DDX10 – Probable ATP-dependent RNA helicase DDX10 in Gallus gallus

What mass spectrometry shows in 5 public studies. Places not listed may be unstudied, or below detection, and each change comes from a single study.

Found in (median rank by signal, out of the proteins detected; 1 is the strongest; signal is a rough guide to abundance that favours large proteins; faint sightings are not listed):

- DT40 cells [#1900 of 5100 (2 studies, 1800 to 1900)]
- midbrain [#2300 of 5800 (1 study)]
- bursa of Fabricius (Gallus gallus with Reticuloendotheliosis virus) [#2600 of 5600 (1 study)]
- chondrogenic micromass culture [#3100 of 5900 (1 study)]

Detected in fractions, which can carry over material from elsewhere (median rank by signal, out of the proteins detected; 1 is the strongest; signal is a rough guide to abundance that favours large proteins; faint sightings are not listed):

- DT40 cells, chromatin [#700 of 4200 (1 study)]

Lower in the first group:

- day 15 vs day 1 of chondrogenic culture [chondrogenic micromass cultures from chicken embryonic limb bud chondroprogenitor cells]: 1.5-fold (n=3)
- day 6 vs day 1 of chondrogenic culture [chondrogenic micromass cultures from chicken embryonic limb bud chondroprogenitor cells]: 1.8-fold (n=3)